Title: TOM1-like protein 1 (Tom1l1) in Rattus norvegicus

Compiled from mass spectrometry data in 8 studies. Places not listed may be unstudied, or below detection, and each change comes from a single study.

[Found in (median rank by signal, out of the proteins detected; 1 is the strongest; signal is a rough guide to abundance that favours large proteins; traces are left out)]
  PC12 cells; #1100 of 1900 (1 study)
  cultured neuronal cells; #2200 of 6300 (1 study)
  heart; #2600 of 5300 (2 studies, 980 to 4300)
  lateral septum; #2600 of 3800 (1 study)
  heart primordium; #4500 of 7200 (1 study)
  INS-1E cells; #6100 of 10000 (1 study)

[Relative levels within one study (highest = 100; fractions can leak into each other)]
  fractions of INS-1E cells: cytoplasm 100, whole 30, nucleus 8, membranes 7

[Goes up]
  rat PC12 cells (total cell lysate) | ATG5 knockout vs wild type | 1.5x (n=3)

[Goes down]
  lungs of neonatal rats | bronchopulmonary dysplasia model with vehicle vs sham | quantified only in Sham (n=6)

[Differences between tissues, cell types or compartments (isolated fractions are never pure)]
  Rattus norvegicus INS-1E cells | cytoplasm vs total lysate | 2.3x higher (n=3)